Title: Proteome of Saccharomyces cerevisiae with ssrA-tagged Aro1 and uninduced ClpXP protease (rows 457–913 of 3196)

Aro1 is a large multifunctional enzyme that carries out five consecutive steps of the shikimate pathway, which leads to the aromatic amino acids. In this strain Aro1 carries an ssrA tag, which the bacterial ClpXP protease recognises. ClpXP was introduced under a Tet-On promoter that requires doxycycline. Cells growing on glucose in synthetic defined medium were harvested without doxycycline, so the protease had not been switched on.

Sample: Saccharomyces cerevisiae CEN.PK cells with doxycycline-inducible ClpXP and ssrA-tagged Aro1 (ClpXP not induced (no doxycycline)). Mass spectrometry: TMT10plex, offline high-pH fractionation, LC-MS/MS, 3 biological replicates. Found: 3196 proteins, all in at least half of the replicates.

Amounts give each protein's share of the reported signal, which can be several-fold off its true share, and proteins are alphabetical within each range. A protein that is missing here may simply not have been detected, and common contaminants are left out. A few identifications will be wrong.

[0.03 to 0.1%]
AAC3
ABP1
ACF2
ADE2
ADH6
ADO1
ADP1
AHA1
AIM29
ALB1
ALD4
ALG5
ALO1
AMD1
AMS1
APE1
APE3
APL2
APL4
ARE2
ARF1
ARG3
ARO8
ASF1
ASN1
ATG27
ATP17
ATP3
ATP4
ATP5
ATP7
BCP1
BDF1
BDH1
BET4
BFR2
BLM10
BMS1
BRE1
BUD20
CAF16
CBP6
CBR1
CCT6
CDC48
CET1
CHD1
CHS3
CIS3
CIT1
CLC1
CLU1
CMK2
CMS1
CNS1
COX15
COY1
CPR3
CPR7
CUB1
CUE5
CYS3
DBP7
DEF1
DHR2
DIM1
DIS3
DJP1
DNF1
DNM1
DOA1
DOP1
DOT5
EBP2
ECM1
ECM14
ECM16
ECM29
EFB1
EFG1
ELO3
EMC2
EMP47
EMW1
ENP2
ERB1
ERG1
ERG11
ERG25
ERG26
ERG3
ERV29
ESS1
FAA3
FAA4
FCF2
FLC2
FPR3
FRD1
FSF1
GAR1
GBP2
GCD10
GCV1
GDI1
GET1
GET3
GPA1
GPT2
GRE3
GSF2
GUA1
HCA4
HEM13
HHO1
HHT1
HIS6
HIS7
HMG1
HRR25
IDH1
IFA38
IKI3
ILV2
IMP3
INH1
ISD11
ISW2
KAP123
KRE2
KRR1
KTR1
LAA1
LAT1
LIP5
LSG1
LSM12
LYS21
LYS4
MAK21
MCM3
MDH3
MDJ1
MDM38
MES1
MET18
MMF1
MNN1
MNN10
MNP1
MOD5
MRPL10
MRPL24
MSH2
MSN5
MYO4
NAB2
NAN1
NDC1
NET1
NHP2
NHP6A
NHP6B
NIP7
NMA111
NMD2
NMD3
NOP2
NOP7
NPA3
NPC2
NPL3
NUM1
NUP133
NUP192
OAC1
OXP1
PAM16
PAN6
PBR1
PCM1
PDR5
PDS5
PEP1
PET123
PEX25
PGA3
PIS1
PMC1
PMT1
PMT4
PRB1
PRE3
PRE4
PRE7
PRE9
PRO2
PRX1
PSA1
PUS7
PWP2
RET1
RET2
RFA1
RFC2
RFC3
RHO1
RIM2
RKI1
RLP7
RNR2
ROK1
RPC82
RPF2
RPL29
RPL8B
RPN6
RPN8
RPO31
RPT1
RQC2
RRP3
RRP8
RSA4
RSC8
RSM23
RSM7
RVB1
RVB2
RVS161
SAC1
SBH1
SDH5
SDO1
SEC53
SEC65
SEC66
SEN1
SFA1
SFH5
SGD1
SGT2
SKI2
SLC1
SMC1
SNF1
SNQ2
SOD1
SOF1
SPN1
SRC1
SRP40
SRP54
SRP68
SSA4
SSE2
STE13
STO1
STT4
SUC2
TAF14
TAF6
TAN1
TBF1
TCB1
TDH2
TFG2
THO2
TIF11
TIM21
TMA20
TOH1
TOM70
TOP2
TPA1
TRL1
TRM3
TRM732
TRM82
TRP2
TUF1
UBP2
UBX7
URA1
URA4
URA5
URB2
UTP15
UTP21
UTP25
VID27
VMA2
VPS17
VPS24
VSB1
VTC2
YCP4
YDR248C
YGR111W
YGR130C
YGR266W
YHB1
YHR020W
YKR018C
YLR225C
YME2
YML131W
YNK1
YNL040W
YOL098C
YOP1
YPR127W
ZPR1

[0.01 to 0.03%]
AAT1
ABP140
APL5
ARC40
ARO3
ARP5
AYR1
BEM2
CCR4
CDC25
CDC28
CDC33
CDC53
CHS1
CKI1
COG3
CPT1
CTS1
CWH43
DHH1
DRE2
DRS1
DUS1
DUS3
EAF3
EFM5
EFR3
END3
ENT3
ENT5
ERG24
ERG27
ERG4
ERP3
FMP27
FPR4
GAS5
GET4
GGA2
GSH1
HAM1
HEM12
HFD1
HIS5
HLJ1
HTA1
HXT6
IMG2
IMH1
KGD1
KRI1
KTR3
LCB2
LEC1
LEU2
LHP1
LSM4
LYS9
MAK16
MAL32
MCR1
MGE1
MHR1
MIC27
MPD2
MRP7
MRPL35
MRPS35
MRPS5
MSC6
NOP15
NOP8
NOT3
NUP145
NUP157
NUP170
PDI1
PDX3
PGM1
POL2
PPX1
PRE2
PRE6
PRI1
PUP1
QCR2
RAD23
RAD52
RBG2
RGR1
RIX1
RPF1
RPN9
RPO41
RPT4
RRF1
RRP1
RTF1
SAM1
SAS10
SEC12
SEC14
SEC15
SEC62
SEC8
SED4
SER2
SIM1
SKI3
SMC2
SMF3
SRV2
SSA2
SSD1
SVP26
SWI1
TAF2
TCD2
TDH1
THR1
TPS2
TPS3
TRM10
TRM5
TRM7
TSR1
TYW1
UBP1
UBP6
UGP1
USO1
UTP5
UTP8
VBA4
VPS16
VPS4
VPS9
VTC1
WTM1
YBL055C
YLH47
YLR419W
YPR148C
YRB1